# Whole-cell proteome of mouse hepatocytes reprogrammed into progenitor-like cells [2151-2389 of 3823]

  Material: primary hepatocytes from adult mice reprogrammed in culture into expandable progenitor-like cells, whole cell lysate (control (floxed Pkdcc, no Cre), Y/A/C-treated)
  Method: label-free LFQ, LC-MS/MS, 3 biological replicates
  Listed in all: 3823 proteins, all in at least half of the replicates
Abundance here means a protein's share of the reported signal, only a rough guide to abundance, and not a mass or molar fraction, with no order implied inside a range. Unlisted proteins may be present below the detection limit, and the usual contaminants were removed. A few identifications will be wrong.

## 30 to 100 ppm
Symbol,Accession
Aadac,Q99PG0
Abhd10,Q6PE15
Adprh,P54923
Agl,F8VPN4
Ano6,Q6P9J9
Arglu1,Q3UL36
Arhgap17,Q3UIA2
Atg3,Q9CPX6
Atp6ap2,Q9CYN9
Atp6v0c,P63082
Bid,P70444
Carm1,Q9WVG6
Ccdc127,Q3TC33
Ccs,Q9WU84
Cdc42bpg,Q80UW5
Cers2,Q924Z4
Cnpy3,Q9DAU1
Coq3,Q8BMS4
Cpsf7,Q8BTV2
Cybc1,Q3TYS2
Cyrib,Q921M7
Czib,Q8BHG2
Ddx21,Q9JIK5
Ddx23,D3Z0M9
Decr2,Q9WV68
Dennd10,Q9D8N2
Dpysl4,O35098
Dsg2,O55111
Efhd2,Q9D8Y0
Ehhadh,Q9DBM2
Eif2b3,B1AUN2
Eif2b4,Q61749
Elovl1,Q9JLJ5
Elp1,Q7TT37
Eps15,P42567
Faf1,P54731
Gapvd1,Q6PAR5
Gm10639,E9Q6L7
Gmpr2,Q99L27
Gnl1,P36916
Golgb1,E9PVZ8
Hax1,O35387
Hgsnat,Q3UDW8
Hmgb2,P30681
Hspa1a/Hspa1b,Q61696
Klc2,O88448
Ldlr,P35951
Lsm2,O35900
Macrod1,Q922B1
Man2c1,Q91W89
Mapk9,Q9WTU6
Mesd,Q9ERE7
Metap2,O08663
Mob1a/Mob1b,Q921Y0
Mob4,Q6PEB6
Mon2,Q80TL7
Mrpl14,Q9D1I6
Mrpl24,Q9CQ06
Mrpl27,Q99N92
Mrpl38,Q8K2M0
Mrpl9,Q99N94
Mrps26,Q80ZS3
Msto1,Q2YDW2
Mt-Cyb,P00158
Mtnd4,P03911
Ncam1,P13595
Ndufa5,Q9CPP6
Ndufv2,Q9D6J6
Nfia,Q02780
Nherf2,Q9JHL1
Nras/Hras,P08556
Nt5c3a,Q9D020
Nt5dc3,Q3UHB1
Nup133,Q8R0G9
Nup214,Q80U93
Nup35,Q8R4R6
Nup54,Q8BTS4
Pcnp,Q6P8I4
Pofut1,Q91ZW2
Polr2e,Q80UW8
Polr2h,Q923G2
Ppp1r2,Q9DCL8
Pts,Q9R1Z7
Pum1,Q80U78
QNG1,G3X8U3
Rbp1,Q00915
Rcc1,Q8VE37
Rdh7,O88451
Reep5,Q60870
RO60,O08848
Scyl2,Q8CFE4
Seh1l,Q8R2U0
Sirt2,Q8VDQ8
Slk,O54988
Smarcc1,P97496
Snx18,Q91ZR2
Spag9,Q58A65
Sptlc2,P97363
Srrm1,Q52KI8
Srsf11,E9Q6E5
Stk3,Q9JI10
Syne2,Q6ZWQ0
Tapbp,Q9R233
Thyn1,Q91YJ3
Tiprl,Q8BH58
Tmx1,Q8VBT0
Tnpo2,Q99LG2
Trmt10c,Q3UFY8
Txn2,P97493
Vps36,Q91XD6
Wdr5,P61965
Yars2,Q8BYL4
Zbtb20,Q8K0L9
Znf207,Q9JMD0

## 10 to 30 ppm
Gene name,Accession
Aarsd1,Q3THG9
Abraxas2,Q3TCJ1
Acss2,Q9QXG4
Acy3,Q91XE4
Agfg1,Q8K2K6
Ak1,Q9R0Y5
Aldh1a7,O35945
Amacr,O09174
Ap3s1,Q9DCR2
App,P12023
Arfgef2,A2A5R2
Arhgef7,Q9ES28
Arl8b,Q9CQW2
Ascc3,E9PZJ8
Bcas2,Q9D287
Carmil1,Q6EDY6
Ccn5,Q9Z0G4
Cd68,P31996
Cdk11b,P24788
Cfdp1,O88271
Chmp3,Q9CQ10
Chtop,Q9CY57
Clptm1,Q8VBZ3
Cog3,Q8CI04
Commd10,Q8JZY2
Ctnnbl1,Q9CWL8
Cul2,Q9D4H8
Cyp20a1,Q8BKE6
Dctn3,Q9Z0Y1
Ddx18,Q8K363
Dhrs7b,Q99J47
Dhx36,Q8VHK9
Ebna1bp2,Q9D903
Fads1,Q920L1
Fbxo22,Q78JE5
Fen1,P39749
Fhl2,O70433
Fscn1,Q61553
Gak,Q99KY4
Galnt2,Q6PB93
Gfm2,Q8R2Q4
Gigyf2,Q6Y7W8
Gnai3,Q9DC51
Gosr2,O35166
Gsk3b,Q9WV60
Hdhd2,Q3UGR5
Hmgn5,Q9JL35
Hnrnpdl,Q9Z130
Hsdl1,Q8BTX9
Ids,Q08890
Ier3ip1,Q9CR20
Iscu,Q9D7P6
Itgb6,Q9Z0T9
Kdsr,Q6GV12
Kif2a,P28740
Kpna3,O35344
L2hgdh,Q91YP0
Lamtor5,Q9D1L9
Larp7,Q05CL8
Lrrc40,Q9CRC8
Lrrfip1,Q3UZ39
Map2k4,P47809
Mgst3,Q9CPU4
Micos10,Q7TNS2
Mmab,Q9D273
Mrpl11,Q9CQF0
Mrpl21,Q9D1N9
Mrpl50,Q8VDT9
Mthfs,Q9D110
Mttp,O08601
Myo5c,E9Q1F5
Ndufb1,P0DN34
Ndufb5,Q9CQH3
Nmt1,O70310
Pabpn1,Q8CCS6
Pdcd10,Q8VE70
Pde12,Q3TIU4
Plcg1,Q62077
Plod1,Q9R0E2
Pofut2,Q8VHI3
Polr2a,P08775
Ppp3cb,P48453
Ppp4c,P97470
Prodh,Q9WU79
Prrc2c,Q3TLH4
Prune1,Q8BIW1
Psme3,P61290
Psmg2,Q9EST4
Pxn,Q8VI36
Rab35,Q6PHN9
Raver1,Q9CW46
RtcA,Q9D7H3
Sap18,O55128
Sh3gl1,Q62419
Sh3glb2,Q8R3V5
Sirt5,Q8K2C6
Slc25a45,Q8CFJ7
Sltm,Q8CH25
Snap47,Q8R570
Snrpf,P62307
Sorbs3,Q9R1Z8
Stat1,P42225
Stx7,O70439
Swap70,Q6A028
Sympk,Q80X82
Taok3,Q8BYC6
Tax1bp3,Q9DBG9
Tmem205,Q91XE8
Tor1b,Q9ER41
Tra2a,Q6PFR5
Trip10,Q8CJ53
Txlna,Q6PAM1
Uck1,P52623
Ugt2b36,Q3UEP4
Usp10,P52479
Usp7,Q6A4J8
Vamp7,P70280
Vcpip1,Q8CDG3
Vps16,Q920Q4
Vps26c,O35075
Washc4,Q3UMB9
Wdr12,Q9JJA4
Wdr18,Q4VBE8
Ykt6,Q9CQW1
Zranb2,Q9R020